# Mus musculus Akr1c14 3-alpha-hydroxysteroid dehydrogenase type 1 [Q91WT7]

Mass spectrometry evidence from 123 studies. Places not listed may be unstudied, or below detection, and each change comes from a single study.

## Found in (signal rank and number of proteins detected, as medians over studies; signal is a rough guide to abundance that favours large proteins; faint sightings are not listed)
* liver — rank 280 of 4500 (51 studies, middle half 220 to 410)
* MIN6 cells — rank 500 of 8300 (1 study)
* large intestine — rank 630 of 7300 (1 study)
* lung — rank 720 of 6000 (12 studies, middle half 630 to 1000)
* kidney — rank 670 of 5000 (12 studies, middle half 380 to 900)
* alveolar type 2 cells — rank 610 of 3700 (1 study)
* stomach — rank 890 of 7700 (3 studies, 760 to 3100)
* distal colon — rank 820 of 6000 (1 study)
* intestinal crypts — rank 710 of 4100 (1 study)
* hepatocytes — rank 910 of 6600 (3 studies, 350 to 1500)
* colonic mucus — rank 440 of 1500 (1 study)
* cortical astrocytes — rank 960 of 6500 (1 study)
* proximal colon — rank 1100 of 5900 (1 study)
* colon — rank 850 of 3300 (6 studies, 520 to 2100)
* small intestine — rank 1200 of 5200 (1 study)
* skin fibroblasts — rank 1400 of 5400 (1 study)
* intestine — rank 1900 of 7600 (3 studies, 680 to 4500)
* ileum — rank 1700 of 6100 (1 study)
* aorta — rank 1600 of 4600 (2 studies, 1200 to 2000)
* reprogrammed hepatocytes — rank 1500 of 3800 (1 study)
* intestinal epithelial cells — rank 2000 of 7300 (1 study)
* cortico-hippocampal neurons — rank 1500 of 4000 (1 study)
* pancreatic islets — rank 2000 of 5900 (3 studies, 1400 to 2400)
* type II pneumocytes — rank 1100 of 1600 (1 study)
* kidney tubules — rank 2300 of 6100 (2 studies, 2000 to 2700)
* kidney glomerulus — rank 3000 of 8800 (1 study)
* skeletal muscle — rank 2200 of 4600 (1 study)
* glomerulus — rank 2800 of 7400 (2 studies, 2500 to 3200)
* thoracic aorta — rank 3000 of 7900 (1 study)
* forebrain — rank 3000 of 7600 (1 study)
* cortical cultures — rank 2300 of 4200 (1 study)
* 3T3-L1 adipocytes — rank 2000 of 3000 (1 study)
* testis — rank 3700 of 8900 (2 studies, 2000 to 5500)
* cortical cultures (Mus musculus with Human alphaherpesvirus 1) — rank 2500 of 4100 (1 study)
* brain endothelial cells — rank 3000 of 5500 (3 studies, 1300 to 3500)
* cortical neurons — rank 3500 of 6900 (1 study)
* lung fibroblasts — rank 3700 of 7100 (1 study)
* heart — rank 3600 of 6200 (4 studies, 3100 to 3900)
* bEnd.3 cells — rank 3500 of 5600 (1 study)
* hepatoma cells — rank 4400 of 8600 (1 study)
* subcutaneous white adipose tissue — rank 3800 of 6100 (1 study)
* adipose tissue — rank 4200 of 6500 (1 study)
* astrocytes — rank 4200 of 6100 (1 study)
* glomeruli — rank 5400 of 9700 (1 study)
* embryonic fibroblasts — rank 5700 of 9000 (1 study)
* gonadal white adipocytes — rank 5300 of 7600 (1 study)

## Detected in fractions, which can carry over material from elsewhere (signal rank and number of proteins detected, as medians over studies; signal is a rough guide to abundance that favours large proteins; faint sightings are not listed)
* liver, nuclear extract — rank 110 of 6500 (1 study)
* liver, extracellular matrix — rank 130 of 2800 (1 study)
* lung, nuclear extract — rank 350 of 7400 (1 study)
* kidney, nuclear extract — rank 380 of 7200 (1 study)
* liver, post-nuclear supernatant — rank 310 of 3800 (1 study)
* liver, extracellular vesicles — rank 290 of 1400 (1 study)
* liver, pericentric heterochromatin — rank 510 of 2100 (1 study)
* intestinal organoids, mitochondria — rank 660 of 2700 (1 study)
* bone marrow neutrophils, neutrophil extracellular traps (Mus musculus with SFTS virus) — rank 930 of 4200 (1 study)

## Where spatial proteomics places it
* cytoplasm — liver

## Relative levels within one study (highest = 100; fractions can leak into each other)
* liver 100, kidney 47, brain 13
* liver 100, kidney 58, brain 8
* liver 100, kidney 62, lung 31, large intestine 27, down to subcutaneous white adipose tissue 4

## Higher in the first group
* trametinib plus nintedanib (3 days) vs untreated, in secreted proteins in concentrated culture supernatant of mouse 9091 pancreatic cancer cells: quantified only in 9091 day 3 (n=3)
* trametinib plus nintedanib (7 days) vs untreated, in secreted proteins in concentrated culture supernatant of mouse 9091 pancreatic cancer cells: quantified only in 9091 day 7 (n=3)
* adenine-induced chronic kidney disease vs control diet, both vehicle-treated, in tibial bone marrow of adult male C57BL/6JCrl mice: 1.6× (n=5)
* CYLD-deficient vs wild-type, day 4 of reprogramming, in mouse embryonic fibroblasts and early iPSC colonies during reprogramming with Yamanaka factors: 1.7× (n=3)
* 4 weeks vs 1 week of age, in liver of C57BL/6J mice: 2× (n=10)
* 32 °C vs 37 °C, both in 350 mOsm/l medium, in quiescent primary lung fibroblasts from mice, grown to confluence in culture: 1.9× (n=2)
* beta-cell Vps41 knockout vs floxed control, in pancreatic islets of female mice: 3.8× (n=3)
* beta-cell Atg7 knockout vs littermate control, in islets of Langerhans from young adult mice: 1.4× (n=3)

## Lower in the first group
* DSS-induced colitis vs healthy control, in colon of adult C57BL/6 mice: 1.6× (n=2)
* wild-type Citrobacter rodentium infection vs uninfected, in intestinal epithelial cells isolated from the colon of mice: 1.5× (n=2)
* Keap1 knockdown vs wild type, in mitochondria-enriched fractions from early-passage intestinal organoids of C57BL/6 mice: 3.1× (n=3)
* unilateral ureteral obstruction vs sham operation, in kidney of adult mice: 18× (n=5)
* high-fat diet vs standard diet, in wild-type mice, in kidney of adult mice: 2.2× (n=4)
* CDAHFD vs regular chow, in liver of mice: 1.8× (n=6)
* high-fat diet vs regular chow diet, 6 months, in liver of Ldlr-deficient mice: 1.5× (n=6)

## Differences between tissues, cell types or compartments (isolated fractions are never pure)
* isolated brain endothelial cells vs full brain tissue, in Mus musculus: 15× higher (n=4)
* kidney vs brain, in Mus musculus: 3.5× higher (n=2)
* kidney vs brain, in Mus musculus: 6.8× higher (n=2)
* kidney vs liver, ZT4, in Mus musculus nuclear extract: 3.8× lower (n=3)
* kidney vs liver, ZT7, in Mus musculus nuclear extract: 2.4× lower (n=3)
* kidney vs liver, ZT10, in Mus musculus nuclear extract: 3.6× lower (n=3)
* liver vs brain, in Mus musculus: 7.5× higher (n=2)
* liver vs brain, in Mus musculus: 12× higher (n=2)
* lung vs liver, in Mus musculus membranes: quantified only in Liver untreated (n=3)
* lung vs liver, ZT7, in Mus musculus nuclear extract: 3.3× lower (n=3)
* lung vs liver, ZT10, in Mus musculus nuclear extract: 7.5× lower (n=3)